Title: Katanin p80 WD40 repeat-containing subunit B1 (KATNB1), Gallus gallus

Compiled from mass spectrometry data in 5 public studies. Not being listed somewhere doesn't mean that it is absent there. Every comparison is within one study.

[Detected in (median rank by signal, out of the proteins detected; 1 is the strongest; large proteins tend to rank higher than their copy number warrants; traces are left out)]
- brain [rank 2800 of 6300 (1 study)]
- midbrain [rank 3400 of 5800 (1 study)]
- DT40 cells [rank 4000 of 6100 (1 study)]

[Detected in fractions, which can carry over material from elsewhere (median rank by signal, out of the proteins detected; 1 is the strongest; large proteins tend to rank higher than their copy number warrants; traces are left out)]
- DT40 cells, chromatin [rank 1600 of 5700 (1 study)]

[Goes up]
- day 6 vs day 1 of chondrogenic culture [chondrogenic micromass cultures from chicken embryonic limb bud chondroprogenitor cells]: 1.7x (n=3)